## Cbx5 – Chromobox protein homolog 5 in Mus musculus (entries 1 to 209 of 419)

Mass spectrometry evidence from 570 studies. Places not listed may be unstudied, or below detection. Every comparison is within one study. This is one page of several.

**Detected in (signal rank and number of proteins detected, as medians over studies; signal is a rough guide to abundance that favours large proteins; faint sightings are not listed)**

- pancreatic cancer organoids: no. 100 of 5100 (1 study)
- retinal progenitor cells: no. 240 of 4700 (1 study)
- Hoxb8-FL cells: no. 200 of 2600 (1 study)
- neocortex: no. 300 of 5100 (1 study)
- γδT17 cells: no. 330 of 6100 (1 study)
- NSC-34 cells: no. 340 of 6300 (1 study)
- pluripotent stem cells: no. 370 of 7000 (1 study)
- preMegE bone marrow progenitors: no. 310 of 4200 (1 study)
- somites: no. 430 of 7500 (1 study)
- bone marrow pro/pre-B cells: no. 320 of 4200 (1 study)
- anterior presomitic mesoderm: no. 440 of 7500 (1 study)
- posterior presomitic mesoderm: no. 460 of 7400 (1 study)
- hematopoietic progenitor cells: no. 430 of 6600 (1 study)
- spinal cord neural stem cells: no. 390 of 5400 (1 study)
- fetal liver HSPCs: no. 350 of 3800 (1 study)
- preCFU-E bone marrow progenitors: no. 380 of 4400 (1 study)
- small cell lung cancer cells: no. 450 of 5700 (1 study)
- activated splenocytes: no. 440 of 5000 (1 study)
- head: no. 480 of 5800 (1 study)
- pre-B cells: no. 370 of 3000 (2 studies, 160 to 590)
- GT1-7 cells: no. 450 of 4200 (1 study)
- MutuDC cells: no. 570 of 6400 (1 study)
- induced regulatory T cells: no. 450 of 3800 (1 study)
- colon epithelium (Mus musculus with Citrobacter rodentium): no. 580 of 6300 (1 study)
- mIMCD-3 cells: no. 520 of 5100 (2 studies, 500 to 550)
- blood progenitor cells: no. 680 of 8300 (1 study)
- kidney medullary cells: no. 500 of 4200 (1 study)
- bone marrow inflammatory monocytes: no. 660 of 6700 (1 study)
- cortical neurons (Mus musculus with West Nile virus): no. 580 of 4800 (1 study)
- hematopoietic stem cells: no. 600 of 5100 (2 studies, 300 to 900)
- MIN6 cells: no. 630 of 5600 (2 studies, 340 to 930)
- embryonic stem cells: no. 600 of 5000 (25 studies, middle half 500 to 780)
- spinal cord stem cell cultures: no. 610 of 4900 (1 study)
- pancreatic cancer cells: no. 750 of 7100 (1 study)
- T cells: no. 700 of 6100 (3 studies, 590 to 1300)
- forebrain excitatory neurons: no. 640 of 4700 (1 study)
- neural progenitor cells: no. 470 of 2400 (3 studies, 430 to 510)
- CD4+ T cells: no. 760 of 6100 (9 studies, middle half 550 to 1200)
- primary myoblasts: no. 700 of 5000 (2 studies, 690 to 710)
- lung adenocarcinoma cells: no. 760 of 5500 (1 study)
- embryo: no. 780 of 5700 (1 study)
- cortical projection neurons: no. 400 of 1400 (1 study)
- tail tendon: no. 510 of 2300 (1 study)
- cerebral microvessels: no. 500 of 2300 (1 study)
- pancreatic epithelial cells: no. 770 of 5400 (1 study)
- spleen B cells: no. 810 of 5900 (2 studies, 790 to 840)
- B16-F10 cells: no. 920 of 7400 (1 study)
- NIH-3T3 cells: no. 720 of 4600 (8 studies, middle half 610 to 940)
- LSK hematopoietic stem and progenitor cells: no. 420 of 1500 (1 study)
- CD8+ T cells: no. 910 of 6500 (15 studies, middle half 780 to 1100)
- lineage-negative bone marrow cells: no. 730 of 4000 (1 study)
- liver sinusoidal endothelial cells: no. 940 of 6500 (1 study)
- cortical GFP-negative cells: no. 740 of 3900 (2 studies, 490 to 980)
- muscle stem cells: no. 900 of 5900 (2 studies, 630 to 1200)
- MEF cells: no. 850 of 5100 (1 study)
- blood basophils: no. 720 of 3700 (1 study)
- lymph node T cells: no. 1000 of 7000 (1 study)
- AML12 cells: no. 770 of 4100 (3 studies, 720 to 1200)
- Ba/F3 cells: no. 850 of 4900 (3 studies, 680 to 930)
- Y1 cells: no. 740 of 3400 (1 study)
- spermatogonia: no. 980 of 5900 (2 studies, 730 to 1200)
- gastruloids: no. 900 of 5000 (1 study)
- inhibitory forebrain neurons: no. 780 of 3800 (1 study)
- ovary: no. 1100 of 6900 (2 studies, 650 to 1500)
- CGR8 cells: no. 1000 of 6000 (1 study)
- Hoxb8 progenitor cells: no. 890 of 4800 (1 study)
- E0771 cells: no. 1000 of 6000 (1 study)
- mesangial cells: no. 770 of 3500 (1 study)
- BV-2 cells: no. 1000 of 6200 (3 studies, 800 to 1300)
- fibroblasts: no. 1000 of 6400 (2 studies, 500 to 1600)
- mammary tumor cells: no. 690 of 2800 (2 studies, 670 to 710)
- AML cells: no. 1000 of 5600 (1 study)
- spleen T cells: no. 780 of 3300 (1 study)
- Neuro-2a cells: no. 980 of 5200 (4 studies, 280 to 1300)
- cytotoxic T cells: no. 1100 of 6600 (5 studies, 970 to 1200)
- Renca cells: no. 410 of 920 (1 study)
- leukemia stem cells: no. 1100 of 6100 (2 studies, 740 to 1400)
- stomach: no. 1200 of 7700 (3 studies, 920 to 3500)
- T-cell blasts: no. 880 of 4100 (1 study)
- neural stem cells: no. 870 of 4000 (3 studies, 370 to 1400)
- thymus: no. 1200 of 7900 (2 studies, 690 to 1800)
- CLU177 cells: no. 890 of 4100 (1 study)
- bone marrow neutrophils: no. 880 of 4000 (3 studies, 810 to 1000)
- dentate gyrus granule cell layer: no. 850 of 3700 (1 study)
- tenocytes: no. 1100 of 6200 (1 study)
- hepatoma cells: no. 1300 of 8600 (1 study)
- Hepa 1-6 cells: no. 1100 of 6100 (2 studies, 970 to 1200)
- LLC cells: no. 1000 of 5500 (1 study)
- skin: no. 1000 of 5400 (2 studies, 1000 to 1100)
- Th2 cells: no. 1200 of 7200 (2 studies, 820 to 1600)
- intestinal organoids: no. 960 of 4600 (3 studies, 720 to 1600)
- iKras PDAC cells: no. 1000 of 5100 (1 study)
- spleen: no. 1200 of 7000 (10 studies, middle half 810 to 2100)
- IMG microglial cells: no. 1300 of 7700 (2 studies)
- B cells: no. 1100 of 6000 (3 studies, 1000 to 1500)
- BMA3.1A7 cells: no. 1100 of 5500 (1 study)
- J774A.1 cells: no. 1100 of 5900 (1 study)
- intestine: no. 1300 of 7600 (3 studies, 530 to 2700)
- intestinal epithelial cells: no. 1300 of 7300 (1 study)
- bone marrow: no. 1000 of 4400 (4 studies, 820 to 3200)
- muscle satellite cells: no. 790 of 2700 (1 study)
- neuroblastoma tumor: no. 1400 of 8200 (2 studies, 1000 to 1800)
- natural killer cells: no. 1000 of 4600 (2 studies, 930 to 1100)
- cardiac outflow tract: no. 1200 of 6200 (1 study)
- marginal zone B cells: no. 1100 of 4900 (1 study)
- splenic marginal zone B cells: no. 1100 of 4900 (1 study)
- B16 cells: no. 1200 of 5600 (1 study)
- TtT/GF cells: no. 710 of 2000 (1 study)
- blastocyst: no. 1100 of 4400 (3 studies, 950 to 3100)
- MH22a cells: no. 1300 of 6300 (1 study)
- spermatocytes: no. 1400 of 7000 (1 study)
- embryonic fibroblasts: no. 1100 of 4800 (26 studies, middle half 900 to 1600)
- blood myeloid cells: no. 1300 of 6000 (1 study)
- N9 microglia: no. 1300 of 6300 (1 study)
- skin fibroblasts: no. 1200 of 5400 (1 study)
- splenic red pulp macrophages: no. 1300 of 6400 (1 study)
- bone marrow monocytes: no. 1100 of 4100 (1 study)
- cortical neurons: no. 1200 of 4900 (9 studies, middle half 720 to 1800)
- RIL-175 cells: no. 740 of 1900 (1 study)
- naive CD4+ T cells: no. 1000 of 3800 (2 studies, 740 to 1400)
- lens: no. 950 of 3100 (2 studies, 820 to 1100)
- immortalized macrophages: no. 1200 of 4900 (1 study)
- CT26 cells: no. 810 of 2100 (1 study)
- lung tumor: no. 1300 of 5000 (2 studies, 640 to 1900)
- jejunum: no. 1500 of 6700 (2 studies, 1300 to 1600)
- C2C12 cells: no. 1400 of 6100 (2 studies, 1200 to 1600)
- forebrain: no. 1600 of 7600 (1 study)
- type II pneumocytes: no. 740 of 1600 (1 study)
- kidney glomerulus: no. 1800 of 8800 (1 study)
- naive CD8+ T cells: no. 1300 of 4700 (2 studies, 1200 to 1400)
- spinal cord macrophages: no. 1700 of 8400 (1 study)
- cortical cultures: no. 980 of 2700 (2 studies, 200 to 1800)
- bone marrow stromal cells: no. 540 of 800 (1 study)
- podocytes: no. 1400 of 5500 (2 studies, 1200 to 1700)
- round spermatids: no. 1500 of 6100 (2 studies)
- peritoneal exudate cells: no. 1300 of 4700 (1 study)
- cortico-hippocampal neurons: no. 1200 of 4000 (1 study)
- diaphragm: no. 1500 of 6100 (1 study)
- lung neutrophils: no. 1300 of 4000 (2 studies, 910 to 1600)
- femur: no. 1600 of 6200 (1 study)
- macrophages: no. 1500 of 5500 (2 studies, 1100 to 1900)
- lung tumor-derived cells: no. 870 of 1800 (1 study)
- activated B cells: no. 1800 of 7800 (2 studies, 1600 to 2000)
- reprogrammed hepatocytes: no. 1300 of 3800 (1 study)
- glomerular endothelial cells: no. 1300 of 4000 (1 study)
- colon epithelial cells: no. 1600 of 5800 (4 studies, 940 to 2300)
- microglia: no. 1700 of 6000 (9 studies, middle half 1200 to 2100)
- pelvis: no. 1700 of 6100 (1 study)
- NCU10K cells: no. 1300 of 3600 (1 study)
- cortical astrocytes: no. 1700 of 6500 (1 study)
- activated CD4+ T cells: no. 1500 of 4600 (2 studies, 1400 to 1500)
- bone marrow-derived dendritic cells: no. 1200 of 3200 (1 study)
- cancer-associated fibroblasts: no. 1600 of 5500 (1 study)
- immortalized bone marrow-derived macrophages: no. 1500 of 4400 (5 studies, 790 to 2600)
- lung fibroblasts: no. 1900 of 7100 (1 study)
- heart left ventricle: no. 1400 of 4000 (2 studies, 730 to 2100)
- activated T cells: no. 1100 of 2300 (1 study)
- renal proximal tubule cells: no. 1000 of 2000 (1 study)
- cardiac endothelial cells: no. 1100 of 2100 (1 study)
- hippocampal neurons: no. 2000 of 7300 (2 studies, 1300 to 2600)
- LM3 cells: no. 1800 of 5800 (1 study)
- Hoxb8-derived neutrophils: no. 1400 of 3900 (1 study)
- back skin: no. 1400 of 3600 (1 study)
- C2C12 myotubes: no. 1700 of 5400 (2 studies)
- forearm bone: no. 1900 of 6400 (1 study)
- glomerulus: no. 1700 of 5100 (4 studies, 860 to 2200)
- Paneth cells (Mus musculus with Salmonella enterica): no. 1600 of 4600 (1 study)
- cerebellum: no. 1800 of 5700 (8 studies, middle half 1500 to 1900)
- retina: no. 1600 of 4500 (10 studies, middle half 1400 to 1900)
- ML-1 cells: no. 2000 of 7000 (1 study)
- RAW264.7 cells: no. 1700 of 5100 (4 studies, 1200 to 2300)
- Paneth cells: no. 1600 of 4600 (1 study)
- colon crypt stem cells: no. 980 of 1600 (1 study)
- olfactory bulb: no. 1800 of 5200 (2 studies, 1700 to 1800)
- Th17 cells: no. 1700 of 4600 (2 studies, 1200 to 2100)
- intestinal crypts: no. 1500 of 3800 (2 studies, 1000 to 2000)
- C2C12 myoblasts: no. 1000 of 1700 (1 study)
- hippocampal CA pyramidal cell layer: no. 1500 of 3800 (1 study)
- bEnd.3 cells: no. 1800 of 5300 (2 studies, 1100 to 2500)
- embryo head: no. 2100 of 7400 (1 study)
- peritoneal macrophages: no. 2100 of 6800 (1 study)
- small intestine: no. 2000 of 6000 (2 studies, 1800 to 2100)
- neural retina: no. 2000 of 6200 (2 studies, 1300 to 2800)
- 3T3-L1 adipocytes: no. 1400 of 3000 (1 study)
- Pfa1 embryonic fibroblasts: no. 1200 of 1900 (1 study)
- superior mesenteric artery: no. 1300 of 2400 (1 study)
- large intestine: no. 2300 of 7300 (1 study)
- colon absorptive progenitor cells: no. 1100 of 1600 (1 study)
- forepaw: no. 1600 of 3500 (1 study)
- thalamus: no. 2500 of 8800 (1 study)
- glomeruli: no. 2700 of 9700 (1 study)
- splenic CD4+ T cells: no. 1100 of 1700 (1 study)
- primary neurons: no. 2600 of 9200 (1 study)
- cultured microglia: no. 2300 of 7000 (1 study)
- brain endothelial cells: no. 1900 of 4900 (4 studies, 1500 to 3300)
- colon: no. 2200 of 6100 (6 studies, 1800 to 3200)
- embryonic cerebral cortex: no. 2200 of 6200 (2 studies, 1400 to 2900)
- ventral tegmental area: no. 1600 of 3200 (1 study)
- KP-1 cells: no. 1700 of 3600 (1 study)
- bone marrow-derived macrophages: no. 2200 of 6200 (8 studies, middle half 1600 to 2900)
- Hoxb8-derived macrophages: no. 2000 of 5100 (2 studies, 1800 to 2200)
- skeletal muscle: no. 2300 of 6500 (3 studies, 840 to 2500)
- peritoneal mast cells: no. 2000 of 4700 (1 study)
- small intestine epithelium: no. 1900 of 4200 (2 studies, 1400 to 2300)
- epididymal white adipose tissue: no. 2000 of 4800 (3 studies, 2000 to 2400)
- cecum: no. 1900 of 4200 (1 study)
- thoracic aorta: no. 2600 of 7900 (1 study)
- cortical cultures (Mus musculus with Human alphaherpesvirus 1): no. 1900 of 4100 (1 study)
- calvaria: no. 2000 of 4600 (1 study)